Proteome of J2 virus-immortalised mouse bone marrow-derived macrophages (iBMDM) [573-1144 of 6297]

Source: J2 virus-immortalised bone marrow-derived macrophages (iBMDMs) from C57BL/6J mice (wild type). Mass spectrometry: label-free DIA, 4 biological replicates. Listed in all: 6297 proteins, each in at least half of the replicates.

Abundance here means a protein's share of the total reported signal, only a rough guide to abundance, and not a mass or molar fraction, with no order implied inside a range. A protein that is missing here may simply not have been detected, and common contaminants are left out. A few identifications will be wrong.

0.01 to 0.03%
Gene	Accession
Aacs	Q9D2R0
Aars1	Q8BGQ7
Abce1	P61222
Abhd12	Q99LR1
Acaa2	Q8BWT1
Acadl	P51174
Acadm	P45952
Acads	Q07417
Acat2	Q8CAY6
Acin1	Q9JIX8
Acly	Q91V92
Acot13	Q9CQR4
Acot2	Q9QYR9
Acp1	Q9D358
Actn1	Q7TPR4
Actn4	P57780
Ada	P03958
Adsl	P54822
Adss2	P46664
Ahcyl2/Ahcyl1	Q68FL4
Aifm1	Q9Z0X1
Aimp1	P31230
Aimp2	Q8R010
Aip	O08915
Ak3	Q9WTP7
Alg5	Q9DB25
Alox5ap	P30355
Alyref	O08583
Ampd2	Q9DBT5
Anxa1	P10107
Anxa3	O35639
Anxa7	Q07076
Ap2b1	Q9DBG3
Arcn1	Q5XJY5
Arf4	P61750
Arglu1	Q3UL36
Arhgap1	Q5FWK3
Arhgef2	Q60875
Arl6ip5	Q8R5J9
Arpp19	P56212
Atad3a	Q925I1
Atg7	Q9D906
Atp1a3	Q6PIC6
Atp1b3	P97370
Atp2a2	O55143
Atp5if1	O35143
Atp6v0a1	Q9Z1G4
Atp6v0d1	P51863
Atp6v1c1	Q9Z1G3
Atp6v1d	P57746
Atp6v1h	Q8BVE3
Atxn2l	Q7TQH0
B4galnt1	Q09200
Banf1	O54962
Basp1	Q91XV3
Bcap31	Q61335
Bclaf1	Q8K019
Blmh	Q8R016
Blvrb	Q923D2
Bola2	Q8BGS2
Bop1	P97452
Brix1	Q9DCA5
Bub3	Q9WVA3
Bzw1	Q9CQC6
Bzw2	Q2L4X1
C1qbp	O35658
Calu	O35887
Cand1	Q6ZQ38
Capza1	P47753
Cars1	Q9ER72
Casp3	P70677
Cbx1	P83917
Cbx3	P23198
Cd36	Q08857
Cd44	P15379
Cd63	P41731
Cdc5l	Q6A068
Cdk1	P11440
Celf1	P28659
Cept1	Q8BGS7
Cers2	Q924Z4
Chchd2	Q9D1L0
Chchd3	Q9CRB9
Chd4	Q6PDQ2
Chd5/Chd4	A2A8L1
Cherp	Q8CGZ0
Chlsn	Q9CXL3
Chordc1	Q9D1P4
Chtop	Q9CY57
Clic4	Q9QYB1
Clns1a	Q61189
Clpp	O88696
Cltb	Q6IRU5
Cluh	Q5SW19
Cnpy2	Q9QXT0
Comt	O88587
Copa	Q8CIE6
Copb2	O55029
Copg1	Q9QZE5
Coro1b	Q9WUM3
Cox5b	P19536
Cpne3	Q8BT60
Cpsf6	Q6NVF9
Csde1	Q91W50
Csk	P41241
Csnk2a1	Q60737
Csnk2b	P67871
Ctps1	P70698
Ctsc	P97821
Cwc15	Q9JHS9
Cyb5a	P56395
Cyb5b	Q9CQX2
Cyb5r3	Q9DCN2
Dbi	P31786
Dbnl	Q62418
Dbt	P53395
Dcps	Q9DAR7
Dctn2	Q99KJ8
Ddb1	Q3U1J4
Ddi2	A2ADY9
Ddt	O35215
Ddx1	Q91VR5
Ddx17	Q501J6
Ddx18	Q8K363
Ddx27	Q921N6
Dek	Q7TNV0
Denr	Q9CQJ6
Dhcr7	O88455
Dhfr	P00375
Dkc1	Q9ESX5
Dlst	Q9D2G2
Dnaja1	P63037
Dnaja2	Q9QYJ0
Dnajc7	Q9QYI3
Dnajc8	Q6NZB0
Dnmt1	P13864
Drg1	P32233
Dstn	Q9R0P5
Dync1h1	Q9JHU4
Dync1i2	O88487
Dync1li1	Q8R1Q8
Ebna1bp2	Q9D903
Echs1	Q8BH95
Eci1	P42125
Edf1	Q9JMG1
Efhd2	Q9D8Y0
Eftud2	O08810
Ehd4	Q9EQP2
Eif2a	Q8BJW6
Eif3d	O70194
Eif3f	Q9DCH4
Eif3g	Q9Z1D1
Eif3j1/Eif3j2	Q3UGC7
Eif3l	Q8QZY1
Eif4g2	Q62448
Eif5	P59325
Eif5b	Q05D44
Elmo1	Q8BPU7
Eloc	P83940
Emc8	O70378
Epb41l2	O70318
Erp44	Q9D1Q6
FAM120A	Q6A0A9
Fam136a	Q9CR98
Farsa	Q8C0C7
Farsb	Q9WUA2
Fen1	P39749
Fermt3	Q8K1B8
Fkbp11	Q9D1M7
Fth1	P09528
Ftsj3	Q9DBE9
Fubp1	Q91WJ8
Fus	P56959
G3bp2	P97379
Galk1	Q9R0N0
Galk2	Q68FH4
Gar1	Q9CY66
Gatd3	Q9D172
Gba1	P17439
Get3	O54984
Gfm1	Q8K0D5
Gfus	P23591
Gls	D3Z7P3
Gmps	Q3THK7
Gnai1/Gnai2/Gnai3	B2RSH2
Gnai2	P08752
Gnai3	Q9DC51
Gnpda1	O88958
Gns	Q8BFR4
Gpt	Q8QZR5
Grb2	Q60631
Grn	P28798
Grwd1	Q810D6
Gsn	P13020
Gspt2/Gspt1	Q149F3
Gsr	P47791
Gtpbp4	Q99ME9
Gusb	P12265
H1-0	P10922
H1-3	P43277
H2-L/H2-D1	P01897
H2ac21	Q64522
Hadh	Q61425
Hadha	Q8BMS1
Hars1	Q61035
Hcfc1	Q61191
Hcls1	P49710
Hdlbp	Q8VDJ3
Hexa	P29416
Hexb	P20060
Hibadh	Q99L13
Hk2	O08528
Hk3	Q3TRM8
Hm13	Q9D8V0
Hnrnpa0	Q9CX86
Hnrnpdl	Q9Z130
Hnrnph2	P70333
Hnrnpul2	Q00PI9
Hp1bp3	Q3TEA8
Hprt1	P00493
Hsd17b4	P51660
Ide	Q9JHR7
Idh1	O88844
Ilf3	Q9Z1X4
Impa1	O55023
Ipo5	Q8BKC5
Ipo7	Q9EPL8
Iqgap1	Q9JKF1
Itgb1	P09055
Itgb2	P11835
Itpa	Q9D892
Ivd	Q9JHI5
Jpt1	P97825
Kars1	Q99MN1
Khdrbs1	Q60749
Lamp2	P17047
Larp1	Q6ZQ58
Larp4	Q8BWW4
Lbr	Q3U9G9
Lgmn	O89017
Lima1	Q9ERG0
Lman1	Q9D0F3
Lman2	Q9DBH5
Lmnb2	P21619
Lonp1	Q8CGK3
Lpxn	Q99N69
Lrpap1	P55302
Lrpprc	Q6PB66
Lrrc47	Q505F5
Lsm4	Q9QXA5
Lsm8	Q6ZWM4
Lsp1	P19973
Luc7l	Q9CYI4
Lypla2	Q9WTL7
M6pr	P24668
Magoh	P61327
Map1lc3a/Map1lc3b	Q91VR7
Mapk1	P63085
Mars1	Q68FL6
Mat2a	Q3THS6
Matr3	Q8K310
Max	P28574
Mbnl2/Mbnl1	Q8C181
Mbnl3/Mbnl1	Q8R003
Mcm2	P97310
Mcm3	P25206
Mcm4	P49717
Mcm5	P49718
Mcm6	P97311
Mcm7	Q61881
Mecr	Q9DCS3
Metap2	O08663
Mmut	P16332
Mogs	Q80UM7
Mrpl12	Q9DB15
Mrpl15	Q9CPR5
Mrpl23	O35972
Mrpl38	Q8K2M0
Mrpl39	Q9JKF7
Mrpl50	Q8VDT9
Mrpl58	Q8R035
Mrps25	Q9D125
Mrps28	Q9CY16
Mrps34	Q9JIK9
Mrps5	Q99N87
Mrps6	P58064
Mrto4	Q9D0I8
Mta2	Q9R190
Mtarc2	Q922Q1
Mtch2	Q791V5
Mthfd2	P18155
Mvd	Q99JF5
Myef2	Q8C854
Myh11/Myh9	O08638
Naa15	Q80UM3
Naa50	Q6PGB6
Nans	Q99J77
Napa	Q9DB05
Nat10	Q8K224
Naxe	Q8K4Z3
Ncbp1	Q3UYV9
Nceh1	Q8BLF1
Ncf1	Q09014
Ncln	Q8VCM8
Ndufa10	Q99LC3
Ndufa13	Q9ERS2
Ndufa2	Q9CQ75
Ndufa6	Q9CQZ5
Ndufa8	Q9DCJ5
Ndufb10	Q9DCS9
Ndufb11	O09111
Ndufb4	Q9CQC7
Ndufc2	Q9CQ54
Ndufs2	Q91WD5
Ndufs7	Q9DC70
Ndufs8	Q8K3J1
Ndufv1	Q91YT0
Nfs1	Q9Z1J3
Nhp2	Q9CRB2
Nmral1	Q8K2T1
Nmt1	O70310
Nop16	Q9CPT5
Nop2	Q922K7
Nop56	Q9D6Z1
Nop58	Q6DFW4
Npepps	Q11011
Nsf	P46460
Nsun2	Q1HFZ0
Nucb1	Q02819
Nucks1	Q80XU3
Nudcd2	Q9CQ48
Nudt21	Q9CQF3
Nudt5	Q9JKX6
Nup155	Q99P88
Nup50	Q9JIH2
Nup85	Q8R480
Nup93	Q8BJ71
Nutf2	P61971
Ogdh	Q60597
Osbpl8	B9EJ86
Ostf1	Q62422
Oxa1l	Q8BGA9
Pafah1b2	Q61206
Paics	Q9DCL9
Pak2	Q8CIN4
Parp1	P11103
Pbdc1	Q9D0B6
Pcnp	Q6P8I4
Pdap1	Q3UHX2
Pdcd11	Q6NS46
Pdcd5	P56812
Pdcd6ip	Q9WU78
Pdha1	P35486
Pdhb	Q9D051
Pepd	Q11136
Pes1	Q9EQ61
Pfas	Q5SUR0
Pfdn2	O70591
Pgam5	Q8BX10
Phf5a	P83870
Pin1	Q9QUR7
Pitrm1	Q8K411
Plek	Q9JHK5
Plekho2	Q8K124
Plin3	Q9DBG5
Plpbp	Q9Z2Y8
Pmpca	Q9DC61
Pmpcb	Q9CXT8
Pmvk	Q9D1G2
Pnp	P23492
Polr2e	Q80UW8
Pon3	Q62087
Ppp1cb	P62141
Ppp1cc	P63087
Ppp1r14b	Q62084
Ppp2cb/Ppp2ca	P62715
Ppp2r2a	Q6P1F6
Pqbp1	Q91VJ5
Prdx4	O08807
Prdx5	P99029
Prkaca/Prkacb	P05132
Prkar1a	Q9DBC7
Prmt1	Q9JIF0
Prmt5	Q8CIG8
Prpf31	Q8CCF0
Prpf8	Q99PV0
Prps1	Q9D7G0
Prps2/Prps1	Q9CS42
Prrc2c	Q3TLH4
Psap	Q61207
Psma3	O70435
Psmb3	Q9R1P1
Psmb5	O55234
Psmc1	P62192
Psmc2	P46471
Psmc4	P54775
Psmc5	P62196
Psmd1	Q3TXS7
Psmd11	Q8BG32
Psmd12	Q9D8W5
Psmd13	Q9WVJ2
Psmd14	O35593
Psmd2	Q8VDM4
Psmd3	P14685
Psmd4	O35226
Psmd6	Q99JI4
Psmd9	Q9CR00
Psme2	P97372
Psme3	P61290
Psmg1	Q9JK23
Psph	Q99LS3
Ptbp3	Q8BHD7
Ptpn1	P35821
Ptprc	P06800
Puf60	Q3UEB3
Pycard	Q9EPB4
Pycr2	Q922Q4
Pycr3	Q9DCC4
Qars1	Q8BML9
Rab1a	P62821
Rab1b	Q9D1G1
Rab32	Q9CZE3
Rab5b	P61021
Rab6a	P35279
Rab8b	P61028
Rad23b	P54728
Rae1	Q8C570
Rangap1	P46061
Rap2b/Rap2a/Rap2c	P61226
Rbbp7	Q60973
Rbm25	B2RY56
Rcc1	Q8VE37
Rdx	P26043
Renbp	P82343
Rhoa	Q9QUI0
Rhog	P84096
Rnmt	Q9D0L8
Rnpep	Q8VCT3
Rnps1	Q99M28
Rpf2	Q9JJ80
Rpl22l1	Q9D7S7
Rpn2	Q9DBG6
Rrm1	P07742
Rrp12	Q6P5B0
Rrs1	Q9CYH6
Rsu1	Q01730
RTRAF	Q9CQE8
Safb	D3YXK2
Samhd1	Q60710
Scamp3	O35609
Scp2	P32020
Sdcbp	O08992
Sdf2l1	Q9ESP1
Sec22b	O08547
Sec31a	Q3UPL0
Sec61a1/Sec61a2	P61620
Septin2	P42208
Septin7	O55131
Sf3a1	Q8K4Z5
Sf3a3	Q9D554
Sf3b1	Q99NB9
Sf3b3	Q921M3
Sf3b6	P59708
Sgta	Q8BJU0
Sirpa	P97797
Slc1a5	P51912
Slc25a1	Q8JZU2
Slc25a11	Q9CR62
Slc25a13	Q9QXX4
Slc7a5	Q9Z127
Slk	O54988
Smarca5	Q91ZW3
Smc4	Q8CG47
Smpdl3b	P58242
Snrnp200	Q6P4T2
Snrnp70	Q62376
Snrpa	Q62189
Snrpb2	Q9CQI7
Snrpf	P62307
Snrpg	P62309
Snw1	Q9CSN1
Snx1	Q9WV80
Snx12	O70493
Snx2	Q9CWK8
Snx27	Q3UHD6
Snx5	Q9D8U8
Soat1	Q61263
Son	Q9QX47
Spcs3	Q6ZWQ7
Sri	Q6P069
Srpk1	O70551
Srrm1	Q52KI8
Srrm2	Q8BTI8
Srsf10	Q9R0U0
Srsf5	O35326
Srsf9	Q9D0B0
Ssbp1	Q9CYR0
Ssrp1	Q08943
Stom	P54116
Stoml2	Q99JB2
Strap	Q9Z1Z2
Stt3a	P46978
Sub1	P11031
Sucla2	Q9Z2I9
Suclg1	Q9WUM5
Suclg2	Q9Z2I8
Sugt1	Q9CX34
Sumo1	P63166
Supt5h	O55201
Tars1	Q9D0R2
Tbc1d15	Q9CXF4
Tbc1d8b	A3KGB4
Tbca	P48428
Tcea1	P10711
Tcerg1	Q8CGF7
Tcof1	O08784
Tfam	P40630
Tfrc	Q62351
Thop1	Q8C1A5
Thrap3	Q569Z6
Timm10	P62073
Timm13	P62075
Timm44	O35857
Timm50	Q9D880
Tln1	P26039
Tmco1	Q921L3
Tmed10	Q9D1D4
Tmed5	Q9CXE7
Tnpo1	Q8BFY9
Tomm34	Q9CYG7
Tomm70	Q9CZW5
Top1	Q04750
Tpm1	P58771
Tpr	F6ZDS4
Tsr1	Q5SWD9
Twf2	Q9Z0P5
Txndc12	Q9CQU0
Txndc17	Q9CQM5
Txndc5	Q91W90
Txnrd1	Q9JMH6
U2af2	P26369
U2surp	Q6NV83
Uba2	Q9Z1F9
Ubap2l	Q80X50
Ube2k	P61087
Ube2m	P61082
Ubtf	P25976
Uchl5	Q9WUP7
Ugp2	Q91ZJ5
Umps	P13439
Upf1	Q9EPU0
Uqcrfs1	Q9CR68
Uqcrh	P99028
Usp39	Q3TIX9
Usp5	P56399
Utp18	Q5SSI6
Vamp8	O70404
Vapb	Q9QY76
Vps29	Q9QZ88
Vwa5a	Q99KC8
Wars1	P32921
Was	P70315
Wasf2	Q8BH43
Wdr12	Q9JJA4
Wdr77	Q99J09
Xpnpep1	Q6P1B1
Xpo1	Q6P5F9
Xrn2	Q9DBR1
Ybx3	Q9JKB3
Ywhah	P68510
Zc3h15	Q3TIV5
Znf207	Q9JMD0